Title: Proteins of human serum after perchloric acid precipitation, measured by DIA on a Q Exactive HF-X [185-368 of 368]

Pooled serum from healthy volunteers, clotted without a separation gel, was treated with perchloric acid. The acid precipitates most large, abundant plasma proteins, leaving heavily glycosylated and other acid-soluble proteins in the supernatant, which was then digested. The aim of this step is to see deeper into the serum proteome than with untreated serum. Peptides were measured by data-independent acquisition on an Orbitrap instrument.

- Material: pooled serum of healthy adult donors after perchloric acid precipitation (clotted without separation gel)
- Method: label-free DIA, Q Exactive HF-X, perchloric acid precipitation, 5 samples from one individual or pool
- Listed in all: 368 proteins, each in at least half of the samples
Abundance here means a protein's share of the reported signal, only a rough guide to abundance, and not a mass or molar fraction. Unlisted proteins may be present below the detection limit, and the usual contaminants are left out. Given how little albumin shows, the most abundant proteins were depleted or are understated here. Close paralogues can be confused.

- ESAM Endothelial cell-selective adhesion molecule | 59 ppm
- PDLIM1 PDZ and LIM domain protein 1 | 59 ppm
- SERPINA10 Protein Z-dependent protease inhibitor | 59 ppm
- PLTP Phospholipid transfer protein | 58 ppm
- ITIH3 Inter-alpha-trypsin inhibitor heavy chain H3 | 57 ppm
- CSF1 Macrophage colony-stimulating factor 1 | 57 ppm
- IGLV7-43 Immunoglobulin lambda variable 7-43 | 57 ppm
- IGHV3-7 Immunoglobulin heavy variable 3-7 | 56 ppm
- ECRG4 Augurin | 56 ppm
- PROS1 Vitamin K-dependent protein S | 55 ppm
- IGKV4-1 Immunoglobulin kappa variable 4-1 | 55 ppm
- CFD Complement factor D | 55 ppm
- CCDC80 Coiled-coil domain-containing protein 80 | 55 ppm
- CALD1 Caldesmon | 54 ppm
- COL6A1 Collagen alpha-1(VI) chain | 53 ppm
- THBS1 Thrombospondin-1 | 53 ppm
- CFI Complement factor I | 53 ppm
- COL1A2 Collagen alpha-2(I) chain | 52 ppm
- VASP Vasodilator-stimulated phosphoprotein | 51 ppm
- FSTL1 Follistatin-related protein 1 | 50 ppm
- CD5L CD5 antigen-like | 50 ppm
- COL1A1 Collagen alpha-1(I) chain | 50 ppm
- MENT Protein MENT | 49 ppm
- CPN2 Carboxypeptidase N subunit 2 | 49 ppm
- BIN2 Bridging integrator 2 | 49 ppm
- UMOD Uromodulin | 49 ppm
- PGLYRP2 N-acetylmuramoyl-L-alanine amidase | 48 ppm
- FLT4 Vascular endothelial growth factor receptor 3 | 47 ppm
- C4B Complement C4-B | 46 ppm
- IGFALS Insulin-like growth factor-binding protein complex acid labile subunit | 46 ppm
- BST1 ADP-ribosyl cyclase/cyclic ADP-ribose hydrolase 2 | 46 ppm
- SERPINF1 Pigment epithelium-derived factor | 46 ppm
- ADGRF5 Adhesion G protein-coupled receptor F5 | 45 ppm
- CDHR5 Cadherin-related family member 5 | 45 ppm
- OGN Mimecan | 44 ppm
- CLEC3B Tetranectin | 43 ppm
- SULF2 Extracellular sulfatase Sulf-2 | 43 ppm
- HPR Haptoglobin-related protein | 41 ppm
- NTM Neurotrimin | 41 ppm
- ENG Endoglin | 41 ppm
- COL3A1 Collagen alpha-1(III) chain | 40 ppm
- IGFBP7 Insulin-like growth factor-binding protein 7 | 40 ppm
- VCL Vinculin | 40 ppm
- GP1BA Platelet glycoprotein Ib alpha chain | 40 ppm
- BPIFB1 BPI fold-containing family B member 1 | 39 ppm
- S100A8 Protein S100-A8 | 39 ppm
- FABP5 Fatty acid-binding protein 5 | 39 ppm
- NEGR1 Neuronal growth regulator 1 | 38 ppm
- LTBP1 Latent-transforming growth factor beta-binding protein 1 | 37 ppm
- CD55 Complement decay-accelerating factor | 37 ppm
- C1R Complement C1r subcomponent | 37 ppm
- F8 Coagulation factor VIII | 36 ppm
- LYZ Lysozyme C | 36 ppm
- ADAMTSL4 ADAMTS-like protein 4 | 36 ppm
- CEACAM1 Cell adhesion molecule CEACAM1 | 35 ppm
- LMAN2 Vesicular integral-membrane protein VIP36 | 35 ppm
- CAMP Cathelicidin antimicrobial peptide | 35 ppm
- IGLV8-61 Immunoglobulin lambda variable 8-61 | 34 ppm
- NECTIN1 Nectin-1 | 34 ppm
- DAG1 Dystroglycan 1 | 33 ppm
- CDH5 Cadherin-5 | 33 ppm
- ATF6B Cyclic AMP-dependent transcription factor ATF-6 beta | 33 ppm
- OSMR Oncostatin-M-specific receptor subunit beta | 32 ppm
- PDCD1LG2 Programmed cell death 1 ligand 2 | 32 ppm
- CDH13 Cadherin-13 | 31 ppm
- FYB1 FYN-binding protein 1 | 28 ppm
- IGLV3-9 Immunoglobulin lambda variable 3-9 | 28 ppm
- MBL2 Mannose-binding protein C | 27 ppm
- PRNP Major prion protein | 27 ppm
- C8B Complement component C8 beta chain | 27 ppm
- IL6ST Interleukin-6 receptor subunit beta | 26 ppm
- QSOX1 Sulfhydryl oxidase 1 | 26 ppm
- VGF Neurosecretory protein VGF | 26 ppm
- IGHV5-51 Immunoglobulin heavy variable 5-51 | 26 ppm
- AHNAK Neuroblast differentiation-associated protein AHNAK | 26 ppm
- CTTN Src substrate cortactin | 25 ppm
- PTPRM Receptor-type tyrosine-protein phosphatase mu | 25 ppm
- C8G Complement component C8 gamma chain | 25 ppm
- COL14A1 Collagen alpha-1(XIV) chain | 24 ppm
- C6 Complement component C6 | 24 ppm
- ADGRG6 Adhesion G-protein coupled receptor G6 | 24 ppm
- IGHD Immunoglobulin heavy constant delta | 24 ppm
- EGFR Epidermal growth factor receptor | 24 ppm
- ATF6 Cyclic AMP-dependent transcription factor ATF-6 alpha | 23 ppm
- GOLM2 Protein GOLM2 | 23 ppm
- PRSS23 Serine protease 23 | 23 ppm
- ARMH4 Armadillo-like helical domain-containing protein 4 | 23 ppm
- HABP2 Factor VII-activating protease | 23 ppm
- DPEP2 Dipeptidase 2 | 22 ppm
- NTRK3 NT-3 growth factor receptor | 22 ppm
- GPX3 Glutathione peroxidase 3 | 22 ppm
- LAIR1 Leukocyte-associated immunoglobulin-like receptor 1 | 22 ppm
- ST6GAL2 Beta-galactoside alpha-2,6-sialyltransferase 2 | 21 ppm
- PDGFRB Platelet-derived growth factor receptor beta | 21 ppm
- NUCB1 Nucleobindin-1 | 21 ppm
- PZP Pregnancy zone protein | 21 ppm
- SHBG Sex hormone-binding globulin | 21 ppm
- APP Amyloid-beta precursor protein | 21 ppm
- NECTIN3 Nectin-3 | 21 ppm
- HSPB1 Heat shock protein beta-1 | 21 ppm
- IGKV1-6 Immunoglobulin kappa variable 1-6 | 20 ppm
- SH3BGRL3 SH3 domain-binding glutamic acid-rich-like protein 3 | 20 ppm
- DMKN Dermokine | 20 ppm
- F10 Coagulation factor X | 20 ppm
- IGLV1-47 Immunoglobulin lambda variable 1-47 | 20 ppm
- MCAM Cell surface glycoprotein MUC18 | 19 ppm
- MGP Matrix Gla protein | 19 ppm
- KDR Vascular endothelial growth factor receptor 2 | 19 ppm
- CNDP1 Beta-Ala-His dipeptidase | 19 ppm
- ART3 Ecto-ADP-ribosyltransferase 3 | 18 ppm
- C7 Complement component C7 | 18 ppm
- FBLN1 Fibulin-1 | 18 ppm
- GPLD1 Phosphatidylinositol-glycan-specific phospholipase D | 17 ppm
- ADM Pro-adrenomedullin | 17 ppm
- MYRF Myelin regulatory factor | 17 ppm
- LILRA3 Leukocyte immunoglobulin-like receptor subfamily A member 3 | 17 ppm
- LGALS3BP Galectin-3-binding protein | 16 ppm
- TLN1 Talin-1 | 16 ppm
- MEPE Matrix extracellular phosphoglycoprotein | 16 ppm
- MST1 Hepatocyte growth factor-like protein | 16 ppm
- SPARC SPARC | 16 ppm
- FLNC Filamin-C | 15 ppm
- VASN Vasorin | 15 ppm
- LSR Lipolysis-stimulated lipoprotein receptor | 15 ppm
- BTD Biotinidase | 15 ppm
- CD34 Hematopoietic progenitor cell antigen CD34 | 15 ppm
- SLC38A10 Solute carrier family 38 member 10 | 14 ppm
- CPN1 Carboxypeptidase N catalytic chain | 14 ppm
- CORO1A Coronin-1A | 14 ppm
- INHBC Inhibin beta C chain | 14 ppm
- C8A Complement component C8 alpha chain | 14 ppm
- ALDOA Fructose-bisphosphate aldolase A | 14 ppm
- FABP1 Fatty acid-binding protein, liver | 14 ppm
- VNN1 Pantetheinase | 13 ppm
- C4BPB C4b-binding protein beta chain | 13 ppm
- ADIPOQ Adiponectin | 13 ppm
- TPM3/TPM4 Tropomyosin alpha-3 chain | 13 ppm
- ARG1 Arginase-1 | 12 ppm
- VWF von Willebrand factor | 12 ppm
- IGHV2-70 Immunoglobulin heavy variable 2-70 | 12 ppm
- HBD Hemoglobin subunit delta | 12 ppm
- B2M Beta-2-microglobulin | 12 ppm
- PTPRC Receptor-type tyrosine-protein phosphatase C | 11 ppm
- HYOU1 Hypoxia up-regulated protein 1 | 11 ppm
- ADGRL4 Adhesion G protein-coupled receptor L4 | 11 ppm
- SRL Sarcalumenin | 11 ppm
- LBP Lipopolysaccharide-binding protein | 11 ppm
- EMILIN2 EMILIN-2 | 10 ppm
- CD46 Membrane cofactor protein | 10 ppm
- COMP Cartilage oligomeric matrix protein | 9.8 ppm
- TMSB10 Thymosin beta-10 | 9.7 ppm
- CD14 Monocyte differentiation antigen CD14 | 9.6 ppm
- L1CAM Neural cell adhesion molecule L1 | 9.2 ppm
- DYNC2H1 Cytoplasmic dynein 2 heavy chain 1 | 9 ppm
- HGFAC Hepatocyte growth factor activator serine protease | 8.9 ppm
- FCN3 Ficolin-3 | 8.9 ppm
- STIM1 Stromal interaction molecule 1 | 8.6 ppm
- F13B Coagulation factor XIII B chain | 8.1 ppm
- VCAN Versican core protein | 7.9 ppm
- IGFBP5 Insulin-like growth factor-binding protein 5 | 7.9 ppm
- SH3BGRL Adapter SH3BGRL | 7.9 ppm
- S100A11 Protein S100-A11 | 7.8 ppm
- TCN1 Transcobalamin-1 | 7.8 ppm
- FLNA Filamin-A | 7.5 ppm
- JUP Junction plakoglobin | 7 ppm
- CACNA2D1 Voltage-dependent calcium channel subunit alpha-2/delta-1 | 6.8 ppm
- GGCT Gamma-glutamylcyclotransferase | 6.6 ppm
- ANXA2 Annexin A2 | 5.8 ppm
- PCDH9 Protocadherin-9 | 5.7 ppm
- DBN1 Drebrin | 5.6 ppm
- ARHGAP18 Rho GTPase-activating protein 18 | 5.3 ppm
- IGF1 Insulin-like growth factor 1 | 5.2 ppm
- PTPRB Receptor-type tyrosine-protein phosphatase beta | 5.1 ppm
- MARCKSL1 MARCKS-related protein | 4.9 ppm
- FAS Tumor necrosis factor receptor superfamily member 6 | 4.5 ppm
- GFRA2 GDNF family receptor alpha-2 | 4.2 ppm
- ITGB1 Integrin beta-1 | 3.8 ppm
- CD109 CD109 antigen | 3.6 ppm
- MSN Moesin | 3.2 ppm
- TUBB/TUBB4B/TUBB2A/… Tubulin beta chain | 3.2 ppm
- CD99L2 CD99 antigen-like protein 2 | 2.7 ppm
- LILRA2 Leukocyte immunoglobulin-like receptor subfamily A member 2 | 2.2 ppm
- DTD1 D-aminoacyl-tRNA deacylase 1 | 1.8 ppm
- MXRA5 Matrix-remodeling-associated protein 5 | 1.2 ppm